# Brain metabolites in 24- versus 3-month-old male C57BL/6NCrl mice

Whole brains were harvested from male C57BL/6NCrl mice at 24 and at 3 months of age, snap-frozen and profiled by targeted triple-quadrupole LC-MS/MS in negative mode. The study examined age-related metabolic change across many organs and both sexes.

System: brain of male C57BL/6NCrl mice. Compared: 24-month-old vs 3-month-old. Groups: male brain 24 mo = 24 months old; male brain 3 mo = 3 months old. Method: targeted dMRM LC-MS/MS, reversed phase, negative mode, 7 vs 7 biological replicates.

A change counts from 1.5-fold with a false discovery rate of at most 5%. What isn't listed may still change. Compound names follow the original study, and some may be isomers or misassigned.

Of 117 compounds tested, 2 were higher and 3 lower in “male brain 24 mo” than in “male brain 3 mo”.

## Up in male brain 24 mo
Cystathionine: 2.5-fold; Pantothenic acid: 1.5-fold.

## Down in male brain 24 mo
trans-4-Hydroxyproline: 1.7-fold; Pyridoxal: 1.5-fold; Thiamine: 1.5-fold.

Cystathionine, a transsulfuration intermediate, is higher in old male brain. Trans-4-hydroxyproline and the B vitamins pyridoxal and thiamine are lower.